Toxoplasma gondii Chaperonin protein BiP (TGGT1_311720)

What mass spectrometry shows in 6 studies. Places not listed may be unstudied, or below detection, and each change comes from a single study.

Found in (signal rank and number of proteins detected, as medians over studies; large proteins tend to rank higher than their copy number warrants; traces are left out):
tachyzoites	no. 8 of 4400 (3 studies, 6 to 12)
cultured cells	no. 8 of 2600 (1 study)

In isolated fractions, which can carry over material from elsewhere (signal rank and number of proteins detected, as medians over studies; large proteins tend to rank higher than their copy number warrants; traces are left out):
tachyzoites, cytoskeleton	no. 27 of 980 (1 study)
tachyzoites, vesicle-depleted supernatant	no. 30 of 510 (1 study)
tachyzoites, secreted proteins	no. 60 of 610 (1 study)